## Arabidopsis thaliana At1g16790, At1g16790

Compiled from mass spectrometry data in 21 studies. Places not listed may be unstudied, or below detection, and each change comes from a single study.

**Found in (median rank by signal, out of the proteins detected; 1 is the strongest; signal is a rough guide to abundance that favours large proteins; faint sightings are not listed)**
- shoot [rank 2000 of 6100 (2 studies, 1800 to 2200)]
- root [rank 2700 of 7600 (3 studies, 2000 to 3100)]
- leaf [rank 2300 of 4000 (2 studies, 2100 to 2500)]
- seedling [rank 2500 of 4700 (8 studies, middle half 2200 to 2800)]
- rosette [rank 2600 of 4600 (2 studies, 2200 to 3000)]
- whole plant [rank 3300 of 7500 (2 studies, 3200 to 3400)]
- seed [rank 3700 of 7800 (1 study)]

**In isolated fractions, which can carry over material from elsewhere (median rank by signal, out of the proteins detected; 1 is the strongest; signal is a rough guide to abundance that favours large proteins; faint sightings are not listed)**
- seed, polysomes [rank 1500 of 6400 (1 study)]

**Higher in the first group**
- leaves of hydroponically grown Arabidopsis thaliana Col-0 wild-type plants; cold (5 °C, 7 days) in the dark vs 20 °C at standard light, both with dexamethasone: 2.8x
- seeds of Arabidopsis thaliana accession Col-0; imbibed (48 h) vs after-ripened seeds, monosomal fraction: 4.1x (n=3)

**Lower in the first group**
- whole seedlings of Arabidopsis thaliana Col-0 grown 3 days in the dark; 96 h white light vs 0 h (etiolated): 1.6x (n=3)
- Arabidopsis thaliana Col-0 plants; nitrogen starvation vs control with nitrogen: 2.2x (n=4)
- Arabidopsis thaliana plants; nitrogen starvation vs control with nitrogen, in atg8 nine-gene mutant: 1.6x (n=4)

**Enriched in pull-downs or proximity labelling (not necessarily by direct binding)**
- anti-HA immunoprecipitates from Arabidopsis thaliana seedlings; 3HA-FBW2 pull-down vs Col-0 control: quantified only in FBW2 bait (n=4)
- anti-HA immunoprecipitates from Arabidopsis thaliana seedlings; 3HA-FBW2 pull-down in ago1-27 mutant vs Col-0 control: quantified only in FBW2 in ago1-27 (n=4)